## NCU11248 – Dolichyl-diphosphooligosaccharide--protein glycosyltransferase subunit 2, Neurospora crassa

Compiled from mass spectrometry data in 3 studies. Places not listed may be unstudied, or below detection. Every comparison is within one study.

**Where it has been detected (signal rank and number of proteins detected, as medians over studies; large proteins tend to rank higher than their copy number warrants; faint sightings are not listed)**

mycelium	no. 1200 of 3600 (1 study)
cultured cells	no. 1300 of 3200 (2 studies, 1200 to 1400)
conidia	no. 1600 of 3600 (1 study)